SCO2546 (Adenine deaminase), Streptomyces coelicolor [Q9RDE5]

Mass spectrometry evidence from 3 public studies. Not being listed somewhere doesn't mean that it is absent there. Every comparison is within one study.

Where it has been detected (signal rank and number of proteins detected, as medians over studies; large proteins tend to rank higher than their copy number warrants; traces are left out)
  cultured cells	#850 of 1900 (2 studies, 640 to 1100)

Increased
  strain 2H1I vs wild type, in Streptomyces coelicolor colonies grown on SFM agar: 2.5× (n=3)
  strain 9H1A vs wild type, in Streptomyces coelicolor colonies grown on SFM agar: 2.4× (n=3)